NUP120 Nucleoporin NUP120 in Chaetomium thermophilum [G0S0E7]

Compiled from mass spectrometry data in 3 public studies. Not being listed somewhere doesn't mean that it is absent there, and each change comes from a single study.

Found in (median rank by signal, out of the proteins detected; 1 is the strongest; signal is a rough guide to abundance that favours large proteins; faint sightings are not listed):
* mycelium [#650 of 3700 (1 study)]
* cultured cells [#1700 of 5000 (1 study)]

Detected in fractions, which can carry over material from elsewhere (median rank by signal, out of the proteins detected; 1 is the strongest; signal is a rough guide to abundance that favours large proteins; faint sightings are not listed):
* cultured cells, high-molecular-weight SEC fractions [#630 of 3000 (1 study)]